Plexin B2 (PLXNB2) in Macaca fascicularis [A0A2K5VCB5]

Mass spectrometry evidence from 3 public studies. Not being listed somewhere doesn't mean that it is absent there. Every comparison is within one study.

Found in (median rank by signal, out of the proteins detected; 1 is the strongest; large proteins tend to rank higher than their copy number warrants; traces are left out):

spinal cord | no. 1700 of 5200 (1 study)
cerebral cortex | no. 1800 of 5300 (1 study)
liver | no. 2300 of 4300 (1 study)

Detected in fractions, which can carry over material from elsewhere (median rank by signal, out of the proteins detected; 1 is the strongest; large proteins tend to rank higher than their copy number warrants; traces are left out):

cerebral cortex, synaptosomes | no. 1400 of 7900 (1 study)